== SLC26A3 (Chloride anion exchanger), Homo sapiens ==

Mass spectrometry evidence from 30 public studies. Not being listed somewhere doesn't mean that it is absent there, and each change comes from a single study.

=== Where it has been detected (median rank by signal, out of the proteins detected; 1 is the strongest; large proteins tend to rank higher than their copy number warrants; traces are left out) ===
stool [no. 94 of 370 (1 study)]
stool microbiome (microbial community with Homo sapiens) [no. 140 of 720 (1 study)]
municipal wastewater influent (microbial community with Homo sapiens) [no. 630 of 9000 (1 study)]
feces [no. 180 of 610 (1 study)]
feces (microbial community with Homo sapiens) [no. 290 of 1600 (2 studies, 80 to 490)]
colon goblet cells [no. 690 of 6800 (1 study)]
ascending colon [no. 950 of 2300 (1 study)]
distal colon [no. 820 of 1600 (1 study)]
proximal colon [no. 850 of 1600 (1 study)]
sperm [no. 1800 of 6800 (2 studies, 1700 to 1900)]
colon mucosa [no. 1400 of 3700 (4 studies, 1100 to 1900)]
colon organoids [no. 2100 of 7500 (1 study)]
colon [no. 2300 of 4400 (5 studies, 1400 to 2900)]
IMR-32 cells [no. 2100 of 3200 (1 study)]
Caco-2 cells (Homo sapiens with Severe acute respiratory syndrome coronavirus 2) [no. 3200 of 5200 (1 study)]
colorectal tumor [no. 4500 of 8000 (2 studies, 3900 to 5200)]

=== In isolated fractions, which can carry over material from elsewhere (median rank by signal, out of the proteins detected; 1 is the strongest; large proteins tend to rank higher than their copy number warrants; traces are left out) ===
amniotic fluid, extracellular vesicles [no. 800 of 4100 (2 studies, 480 to 1100)]

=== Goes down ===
ulcerative colitis affected area vs control [ascending colon biopsies from pediatric patients]: 6.3× (n=30)
colon tumour vs non-tumour mucosa [extracellular vesicles isolated from the interstitium of human colon tissue]: 7.5× (n=10)
primary colorectal cancer tumour vs normal colon tissue [formalin-fixed paraffin-embedded tissue from colorectal cancer patients]: 2.5× (n=16)
colorectal cancer tumor vs adjacent normal tissue [colon tissue from colorectal cancer patients]: 8.4× (n=45)
inflamed Crohn's disease vs non-IBD control [colon mucosa from surgical resections of humans]: 8.9× (n=8)
iPSC 201B7 vs parental dermal fibroblasts [human induced pluripotent stem cells 201B7 vs human dermal fibroblasts HDF1388 in culture]: quantified only in Fibroblasts (n=3)
liver metastasis vs normal adjacent colon mucosa [liver tissue of patients with metastatic colorectal cancer vs colon tissue of patients with metastatic colorectal cancer]: 4.7× (n=4)
signet ring carcinoma cells vs non-cancerous epithelial cells [laser-microdissected cells from formalin-fixed prostate tissue of a patient with signet ring cell carcinoma]: 31× (n=3)